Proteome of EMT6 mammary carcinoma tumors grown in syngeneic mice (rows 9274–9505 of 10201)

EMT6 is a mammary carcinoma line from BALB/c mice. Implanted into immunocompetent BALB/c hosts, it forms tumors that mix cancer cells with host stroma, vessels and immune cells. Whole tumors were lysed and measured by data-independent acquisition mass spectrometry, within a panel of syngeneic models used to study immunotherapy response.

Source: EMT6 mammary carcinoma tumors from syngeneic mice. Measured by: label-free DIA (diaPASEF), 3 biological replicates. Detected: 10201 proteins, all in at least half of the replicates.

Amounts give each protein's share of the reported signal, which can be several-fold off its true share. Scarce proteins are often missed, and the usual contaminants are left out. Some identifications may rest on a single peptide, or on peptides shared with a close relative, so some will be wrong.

Guanine nucleotide-binding protein G(I)/G(S)/G(O) subunit gamma-7 (Gng7) [Q61016] | 1.3 ppm, found in 2 of 3
Phosphatidate phosphatase LPIN3 (Lpin3) [Q99PI4] | 1.3 ppm
Zinc finger protein 496 (Znf496) [Q5SXI5] | 1.3 ppm
Junctional cadherin 5-associated protein (Jcad) [Q5DTX6] | 1.3 ppm
FYVE, RhoGEF and PH domain-containing protein 1 (Fgd1) [P52734] | 1.3 ppm
Coiled-coil-helix-coiled-coil-helix domain-containing protein 7 (Chchd7) [Q8K2Q5] | 1.3 ppm
Cell surface A33 antigen (Gpa33) [Q9JKA5] | 1.3 ppm
Nuclear envelope integral membrane protein 2 (Nemp2) [Q8CB65] | 1.3 ppm
Transmembrane protein 220 (Tmem220) [Q8BP07] | 1.3 ppm, found in 2 of 3
Tumor necrosis factor receptor superfamily member 19L (Relt) [Q8BX43] | 1.3 ppm
Integrin beta-1-binding protein 1 (Itgb1bp1) [O35671] | 1.3 ppm
Caspase recruitment domain-containing protein 10 (Card10) [P58660] | 1.3 ppm
Zinc finger protein 41 (Zfp41) [Q02526] | 1.3 ppm
Adhesion G protein-coupled receptor L1 (Adgrl1) [Q80TR1] | 1.3 ppm
Zinc fingers and homeoboxes protein 3 (Zhx3) [Q8C0Q2] | 1.3 ppm
CXADR-like membrane protein (Clmp) [Q8R373] | 1.3 ppm
Mid1-interacting protein 1 (Mid1ip1) [Q9CQ20] | 1.3 ppm
Fanconi anemia group B protein homolog (Fancb) [Q5XJY6] | 1.3 ppm
Aldehyde dehydrogenase family 3 member B3 (Aldh3b3) [J3QMK6] | 1.3 ppm
Zinc finger protein Aiolos (Ikzf3) [O08900] | 1.3 ppm
Growth factor receptor-bound protein 10 (Grb10) [Q60760] | 1.3 ppm
Zinc finger protein 250 (Znf250) [Q7TNU6] | 1.3 ppm
Small integral membrane protein 19 (Smim19) [Q80ZU4] | 1.3 ppm
Microfibril-associated glycoprotein 4 (Mfap4) [Q9D1H9] | 1.3 ppm
Ubiquitin carboxyl-terminal hydrolase 13 (Usp13) [Q5BKP2] | 1.3 ppm
Coiled-coil-helix-coiled-coil-helix domain-containing protein 5 (Chchd5) [Q9CQP3] | 1.3 ppm
Coagulation factor XI (F11) [Q91Y47] | 1.3 ppm
PDZ and LIM domain protein 3 (Pdlim3) [O70209] | 1.3 ppm
Trinucleotide repeat-containing gene 18 protein (Tnrc18) [Q80WC3] | 1.3 ppm
Microtubule-associated protein tau (Mapt) [P10637] | 1.3 ppm, found in 2 of 3
Membrane-bound glycerophospholipid O-acyltransferase 1 (Mboat1) [Q8BH98] | 1.3 ppm
Suppressor of tumorigenicity 7 protein-like (St7l) [Q8K4P7] | 1.3 ppm
Phosphoinositide-3-kinase-interacting protein 1 (Pik3ip1) [Q7TMJ8] | 1.3 ppm
Sprouty-related, EVH1 domain-containing protein 1 (Spred1) [Q924S8] | 1.3 ppm
Zinc finger protein 62 (Zfp62) [Q8C827] | 1.3 ppm
Ubiquitin carboxyl-terminal hydrolase 42 (Usp42) [B2RQC2] | 1.3 ppm
Mitochondrial mRNA pseudouridine synthase Rpusd3 (Rpusd3) [Q14AI6] | 1.3 ppm
Integral membrane protein 2A (Itm2a) [Q61500] | 1.3 ppm
Serine/threonine-protein kinase LMTK1 (Aatk) [Q80YE4] | 1.3 ppm
X-linked lymphocyte-regulated protein PM1 (Xlr) [P05531] | 1.3 ppm
E3 ubiquitin-protein ligase RNF8 (Rnf8) [Q8VC56] | 1.3 ppm
E3 ubiquitin-protein ligase E3D (Ube3d) [Q8BX13] | 1.3 ppm
Apoptosis regulatory protein Siva (Siva1) [O54926] | 1.3 ppm
Spermatogenesis-associated protein 2 (Spata2) [Q8K004] | 1.3 ppm
Mitotic checkpoint serine/threonine-protein kinase BUB1 (Bub1) [O08901] | 1.3 ppm
Proline-rich protein 5 (Prr5) [Q812A5] | 1.3 ppm
Nucleolar protein 4-like (Nol4l) [Q6DIB4] | 1.3 ppm, found in 2 of 3
Ig kappa chain V-VI region NQ2-17.4.1 (P04940) | 1.3 ppm
Ubiquitin carboxyl-terminal hydrolase 11 (Usp11) [Q99K46] | 1.3 ppm
Mitogen-activated protein kinase-binding protein 1 (Mapkbp1) [Q6NS57] | 1.3 ppm
Endonuclease V (Endov) [Q8C9A2] | 1.3 ppm, found in 2 of 3
Polycomb group RING finger protein 5 (Pcgf5) [Q3UK78] | 1.2 ppm
P2X purinoceptor 1 (P2rx1) [P51576] | 1.2 ppm
Intraflagellar transport-associated protein (Iftap) [Q9CQI4] | 1.2 ppm
Centriolar satellite-associated tubulin polyglutamylase complex regulator 1 (Cstpp1) [Q8BHR8] | 1.2 ppm
tRNA-dihydrouridine(20a/20b) synthase [NAD(P)+]-like (Dus4l) [Q32M08] | 1.2 ppm
Probable E3 ubiquitin-protein ligase DTX3 (Dtx3) [Q80V91] | 1.2 ppm
SAC3 domain-containing protein 1 (Sac3d1) [A6H687] | 1.2 ppm
E3 ubiquitin-protein ligase pellino homolog 1 (Peli1) [Q8C669] | 1.2 ppm
PC-esterase domain-containing protein 1B (Pced1b) [Q8BGX1] | 1.2 ppm
Alkaline phosphatase, tissue-nonspecific isozyme (Alpl) [P09242] | 1.2 ppm, found in 2 of 3
Disintegrin and metalloproteinase domain-containing protein 19 (Adam19) [O35674] | 1.2 ppm
Protein FAM117B (Fam117b) [Q3U3E2] | 1.2 ppm
rRNA methyltransferase 2, mitochondrial (Mrm2) [Q9CPY0] | 1.2 ppm, found in 2 of 3
U11/U12 small nuclear ribonucleoprotein 48 kDa protein (Snrnp48) [Q9D361] | 1.2 ppm
Coiled-coil domain-containing protein 126 (Ccdc126) [Q8BIS8] | 1.2 ppm
Beta-sarcoglycan (Sgcb) [P82349] | 1.2 ppm
Diphthamide biosynthesis protein 3 (Dph3) [Q8K0W9] | 1.2 ppm
Calcipressin-3 (Rcan3) [Q9JKK0] | 1.2 ppm
TATA box-binding protein-associated factor RNA polymerase I subunit A (Taf1a) [P97357] | 1.2 ppm
NAD(P)H pyrophosphatase NUDT13, mitochondrial (Nudt13) [Q8JZU0] | 1.2 ppm
TBC1 domain family member 12 (Tbc1d12) [Q6A039] | 1.2 ppm
WASP homolog-associated protein with actin, membranes and microtubules (Whamm) [Q571B6] | 1.2 ppm
F-box/LRR-repeat protein 3 (Fbxl3) [Q8C4V4] | 1.2 ppm, found in 2 of 3
Centrosomal protein of 135 kDa (Cep135) [Q6P5D4] | 1.2 ppm
N-acetylglucosaminyl-phosphatidylinositol de-N-acetylase (Pigl) [Q5SX19] | 1.2 ppm
Transcription factor IIIA (Gtf3a) [Q8VHT7] | 1.2 ppm
Myelin P2 protein (Pmp2) [P24526] | 1.2 ppm, found in 2 of 3
Ubiquitin carboxyl-terminal hydrolase isozyme L1 (Uchl1) [Q9R0P9] | 1.2 ppm
Solute carrier family 41 member 2 (Slc41a2) [Q8BYR8] | 1.2 ppm
DNA-directed RNA polymerase III subunit RPC7 (Polr3g) [Q6NXY9] | 1.2 ppm
Epidermal growth factor receptor kinase substrate 8-like protein 3 (Eps8l3) [Q91WL0] | 1.2 ppm
G-protein coupled receptor 176 (Gpr176) [Q80WT4] | 1.2 ppm
Zinc finger protein 382 (Znf382) [B2RXC5] | 1.2 ppm
Zinc finger protein 185 (Znf185) [Q62394] | 1.2 ppm
Leukocyte cell-derived chemotaxin-2 (Lect2) [O88803] | 1.2 ppm
Endothelial cell-specific chemotaxis regulator (Ecscr) [Q3TZW0] | 1.2 ppm
Mitochondrial S-adenosylmethionine carrier protein (Slc25a26) [Q5U680] | 1.2 ppm
Solute carrier family 35 member C2 (Slc35c2) [Q8VCX2] | 1.2 ppm
RNA-binding E3 ubiquitin-protein ligase MEX3C (Mex3c) [Q05A36] | 1.2 ppm
Kynurenine 3-monooxygenase (Kmo) [Q91WN4] | 1.2 ppm
Pentatricopeptide repeat-containing protein 1, mitochondrial (Ptcd1) [Q8C2E4] | 1.2 ppm
Interferon-inducible GTPase 5 (Irgc) [Q8C262] | 1.2 ppm
Sentrin-specific protease 8 (Senp8) [Q9D2Z4] | 1.2 ppm
Resistin (Retn) [Q99P87] | 1.2 ppm, found in 2 of 3
Angiomotin-like protein 1 (Amotl1) [Q9D4H4] | 1.2 ppm
SMC5-SMC6 complex localization factor protein 2 (Slf2) [Q6P9P0] | 1.2 ppm
Kelch domain-containing protein 3 (Klhdc3) [Q8VEM9] | 1.2 ppm
5'-3' DNA helicase ZGRF1 (Zgrf1) [Q0VGT4] | 1.2 ppm
Ankyrin repeat and BTB/POZ domain-containing protein 2 (Abtb2) [Q7TQI7] | 1.2 ppm
Neuronal membrane glycoprotein M6-a (Gpm6a) [P35802] | 1.2 ppm
GON-4-like protein (Gon4l) [Q9DB00] | 1.2 ppm
Short coiled-coil protein (Scoc) [Q78YZ6] | 1.2 ppm
Neuronal pentraxin receptor (Nptxr) [Q99J85] | 1.2 ppm
Centromere protein X (Cenpx) [Q8C4X1] | 1.2 ppm
Tryptase (Tpsab1) [Q02844] | 1.2 ppm
Partner and localizer of BRCA2 (Palb2) [Q3U0P1] | 1.2 ppm, found in 2 of 3
NEDD4-binding protein 3 (N4bp3) [Q8C7U1] | 1.2 ppm
Melanoregulin (Mreg) [Q6NVG5] | 1.2 ppm, found in 2 of 3
Glucoside xylosyltransferase 2 (Gxylt2) [Q810K9] | 1.2 ppm, found in 2 of 3
Phosphatidylcholine:ceramide cholinephosphotransferase 2 (Sgms2) [Q9D4B1] | 1.2 ppm
Neural cell adhesion molecule L1-like protein (Chl1) [P70232] | 1.2 ppm
DNA replication factor Cdt1 (Cdt1) [Q8R4E9] | 1.2 ppm
PH domain leucine-rich repeat-containing protein phosphatase 1 (Phlpp1) [Q8CHE4] | 1.2 ppm
Carbohydrate sulfotransferase 7 (Chst7) [Q9EP78] | 1.2 ppm, found in 2 of 3
Globoside alpha-1,3-N-acetylgalactosaminyltransferase 1 (Gbgt1) [Q8VI38] | 1.2 ppm
Aldo-keto reductase family 1 member C18 (Akr1c18) [Q8K023] | 1.2 ppm
Progestin and adipoQ receptor family member 4 (Paqr4) [Q9JJE4] | 1.2 ppm
Zinc finger-containing ubiquitin peptidase 1 (Zup1) [Q3T9Z9] | 1.2 ppm
Adenomatous polyposis coli protein (Apc) [Q61315] | 1.2 ppm
Protein Shroom4 (Shroom4) [Q1W617] | 1.2 ppm
Ig heavy chain V region 102 (P01750) | 1.2 ppm
ABC-type organic anion transporter ABCA8B (Abca8b) [Q8K440] | 1.2 ppm
CD209 antigen-like protein D (Cd209d) [Q91ZW8] | 1.2 ppm
Ashwin (Q922M7) | 1.2 ppm
Steroid hormone receptor ERR1 (Esrra) [O08580] | 1.2 ppm
LIM domain-containing protein ajuba (Ajuba) [Q91XC0] | 1.2 ppm
Osteomodulin (Omd) [O35103] | 1.2 ppm
Peroxisomal biogenesis factor 39 (Pex39) [Q9D727] | 1.2 ppm
Wee1-like protein kinase (Wee1) [P47810] | 1.2 ppm
Centromere protein O (Cenpo) [Q8K015] | 1.2 ppm
Kelch-like protein 6 (Klhl6) [Q6V595] | 1.2 ppm
Long-chain-fatty-acid--CoA ligase ACSBG1 (Acsbg1) [Q99PU5] | 1.2 ppm
Peptide chain release factor 1, mitochondrial (Mtrf1) [Q8K126] | 1.1 ppm
E3 ubiquitin-protein ligase RNF6 (Rnf6) [Q9DBU5] | 1.1 ppm
Programmed cell death 1 ligand 2 (Pdcd1lg2) [Q9WUL5] | 1.1 ppm, found in 2 of 3
DNA repair protein RAD51 homolog 4 (Rad51d) [O55230] | 1.1 ppm, found in 2 of 3
tRNA-uridine aminocarboxypropyltransferase 1 (Dtwd1) [Q9D8U7] | 1.1 ppm
Retinitis pigmentosa 9 protein homolog (rp9) [P97762] | 1.1 ppm
Arf-GAP with SH3 domain, ANK repeat and PH domain-containing protein 3 (Asap3) [Q5U464] | 1.1 ppm
SH3 and multiple ankyrin repeat domains protein 3 (Shank3) [Q4ACU6] | 1.1 ppm
Eukaryotic translation initiation factor 1b (Eif1b) [Q9CXU9] | 1.1 ppm
E3 ubiquitin-protein ligase NRDP1 (Rnf41) [Q8BH75] | 1.1 ppm
Group XIIA secretory phospholipase A2 (Pla2g12a) [Q9EPR2] | 1.1 ppm
Protein angel homolog 1 (Angel1) [Q8VCU0] | 1.1 ppm, found in 2 of 3
Leucine-rich repeat-containing protein 75A (Lrrc75a) [Q7TSF4] | 1.1 ppm
Kynureninase (Kynu) [Q9CXF0] | 1.1 ppm, found in 2 of 3
Protein naked cuticle homolog 1 (Nkd1) [Q99MH6] | 1.1 ppm, found in 2 of 3
Transforming growth factor beta-2 proprotein (Tgfb2) [P27090] | 1.1 ppm
Beta-1,3-galactosyltransferase 4 (B3galt4) [Q9Z0F0] | 1.1 ppm
Shugoshin 2A (Sgo2a) [Q7TSY8] | 1.1 ppm
Ig heavy chain V region BCL1 (P01759) | 1.1 ppm
Nephrocystin-3 (Nphp3) [Q7TNH6] | 1.1 ppm
Epithelial-stromal interaction protein 1 (Epsti1) [Q8VDI1] | 1.1 ppm, found in 2 of 3
Netrin-1 (Ntn1) [O09118] | 1.1 ppm
Syntabulin (Sybu) [Q8BHS8] | 1.1 ppm
Stannin (Snn) [P61807] | 1.1 ppm
Tripartite motif-containing protein 72 (Trim72) [Q1XH17] | 1.1 ppm
ETS domain-containing protein Elk-4 (Elk4) [P41158] | 1.1 ppm, found in 2 of 3
LIM domain-binding protein 3 (Ldb3) [Q9JKS4] | 1.1 ppm
MFS-type transporter SLC18B1 (Slc18b1) [D3Z5L6] | 1.1 ppm
F-box only protein 31 (Fbxo31) [Q3TQF0] | 1.1 ppm, found in 2 of 3
Ras association domain-containing protein 8 (Rassf8) [Q8CJ96] | 1.1 ppm
E3 ubiquitin-protein ligase TTC3 (Ttc3) [O88196] | 1.1 ppm
Prion-like protein doppel (Prnd) [Q9QUG3] | 1.1 ppm
Transcription factor E2F8 (E2f8) [Q58FA4] | 1.1 ppm
Zinc finger protein 276 (Znf276) [Q8CE64] | 1.1 ppm
Homeobox protein Meis3 (Meis3) [P97368] | 1.1 ppm, found in 2 of 3
Ectonucleotide pyrophosphatase/phosphodiesterase family member 3 (Enpp3) [Q6DYE8] | 1.1 ppm
Protein aurora borealis (Bora) [Q8BS90] | 1.1 ppm
GDNF-inducible zinc finger protein 1 (Gzf1) [Q4VBD9] | 1.1 ppm
Ubiquitin carboxyl-terminal hydrolase 1 (Usp1) [Q8BJQ2] | 1.1 ppm
SH3 domain and tetratricopeptide repeat-containing protein 2 (Sh3tc2) [Q80VA5] | 1.1 ppm
RING1 and YY1-binding protein (Rybp) [Q8CCI5] | 1.1 ppm
F-box/LRR-repeat protein 19 (Fbxl19) [Q6PB97] | 1.1 ppm
RE1-silencing transcription factor (Rest) [Q8VIG1] | 1.1 ppm
Neurogenic locus notch homolog protein 1 (Notch1) [Q01705] | 1.1 ppm
Centromere protein M (Cenpm) [Q9CQA0] | 1.1 ppm
Protease-associated domain-containing protein 1 (Pradc1) [Q9D9N8] | 1.1 ppm
Transmembrane channel-like protein 8 (Tmc8) [Q7TN58] | 1.1 ppm
Small integral membrane protein 13 (Smim13) [E9Q942] | 1.1 ppm
Solute carrier family 25 member 33 (Slc25a33) [Q3TZX3] | 1.1 ppm
Ankyrin repeat domain-containing protein 11 (Ankrd11) [E9Q4F7] | 1.1 ppm
Non-histone chromosomal protein HMG-14 (Hmgn1) [P18608] | 1.1 ppm, found in 2 of 3
Disintegrin and metalloproteinase domain-containing protein 23 (Adam23) [Q9R1V7] | 1.1 ppm
Methylated-DNA--protein-cysteine methyltransferase (Mgmt) [P26187] | 1.1 ppm, found in 2 of 3
FYVE, RhoGEF and PH domain-containing protein 4 (Fgd4) [Q91ZT5] | 1.1 ppm
Ras-like protein family member 12 (Rasl12) [Q08AT1] | 1.1 ppm
Zinc finger protein 629 (Znf629) [Q6A085] | 1.1 ppm
WD repeat and SOCS box-containing protein 2 (Wsb2) [O54929] | 1.1 ppm
Phosphoenolpyruvate carboxykinase, cytosolic [GTP] (Pck1) [Q9Z2V4] | 1.1 ppm, found in 2 of 3
Ephrin type-A receptor 5 (Epha5) [Q60629] | 1.1 ppm, found in 2 of 3
Decreased expression in renal and prostate cancer protein (Derpc) [P0CG14] | 1.1 ppm, found in 2 of 3
Centromere protein S (Cenps) [Q9D084] | 1.1 ppm
Histone-lysine N-methyltransferase SETD1B (Setd1b) [Q8CFT2] | 1.1 ppm
Zinc finger protein 569 (Znf569) [Q80W31] | 1.1 ppm
Helicase POLQ-like (Helq) [Q2VPA6] | 1.1 ppm
Zinc finger and SCAN domain-containing protein 21 (Zscan21) [Q07231] | 1.1 ppm
Protein jagged-1 (Jag1) [Q9QXX0] | 1.1 ppm
Proline-rich protein 11 (Prr11) [Q8BHE0] | 1.1 ppm, found in 2 of 3
Serine incorporator 2 (Serinc2) [Q8K0E7] | 1.1 ppm
BLOC-3 complex member HPS4 (Hps4) [Q99KG7] | 1.1 ppm
OTU domain-containing protein 3 (Otud3) [B1AZ99] | 1.1 ppm
Histone-lysine N-methyltransferase SUV39H2 (Suv39h2) [Q9EQQ0] | 1.1 ppm
Erythroid differentiation-related factor 1 (Edrf1) [Q6GQV7] | 1.1 ppm
Exocyst complex component 3-like protein 4 (Exoc3l4) [Q6DIA2] | 1.1 ppm
Tetraspanin-7 (Tspan7) [Q62283] | 1.1 ppm
BRD4-interacting chromatin-remodeling complex-associated protein-like (Bicral) [Q8CHH5] | 1.1 ppm
Cytoplasmic dynein 2 heavy chain 1 (Dync2h1) [Q45VK7] | 1.1 ppm
M-phase-specific PLK1-interacting protein (Mplkip) [Q9D011] | 1.1 ppm
Protein ILRUN (Ilrun) [Q3TT38] | 1.1 ppm
PWWP domain-containing protein 2A (Pwwp2a) [Q69Z61] | 1.1 ppm
E3 SUMO-protein ligase EGR2 (Egr2) [P08152] | 1.1 ppm
Intraflagellar transport protein 52 homolog (Ift52) [Q62559] | 1.1 ppm
Major histocompatibility complex class I-related protein 1 (Mr1) [Q8HWB0] | 1.1 ppm
Sickle tail protein (Skt) [A2AQ25] | 1.1 ppm
Zinc finger protein 827 (Znf827) [Q505G8] | 1.1 ppm
Rho GTPase-activating protein 42 (Arhgap42) [B2RQE8] | 1.1 ppm
Histone-lysine N-methyltransferase SETDB2 (Setdb2) [Q8C267] | 1.1 ppm
Fibroblast growth factor receptor 4 (Fgfr4) [Q03142] | 1.1 ppm, found in 2 of 3
2-oxoglutarate and iron-dependent oxygenase domain-containing protein 2 (Ogfod2) [Q9CQ04] | 1.1 ppm
T-cell activation inhibitor, mitochondrial (TCAIM) [Q66JZ4] | 1.1 ppm
Cleavage stimulation factor subunit 2 tau variant (Cstf2t) [Q8C7E9] | 1.1 ppm
Chromobox protein homolog 2 (Cbx2) [P30658] | 1.1 ppm
Histidine protein methyltransferase 1 homolog (Mettl18) [Q9CZ09] | 1.1 ppm
Calcium/calmodulin-dependent protein kinase kinase 1 (Camkk1) [Q8VBY2] | 1.1 ppm, found in 2 of 3
Fin bud initiation factor homolog (Fibin) [Q9CQS3] | 1.1 ppm
Thialysine N-epsilon-acetyltransferase (Sat2) [Q6P8J2] | 1.1 ppm, found in 2 of 3
P2X purinoceptor 6 (P2rx6) [O54803] | 1 ppm
SH2 domain-containing adapter protein B (Shb) [Q6PD21] | 1 ppm
24-hydroxycholesterol 7-alpha-hydroxylase (Cyp39a1) [Q9JKJ9] | 1 ppm
Transcription factor E4F1 (E4f1) [Q8CCE9] | 1 ppm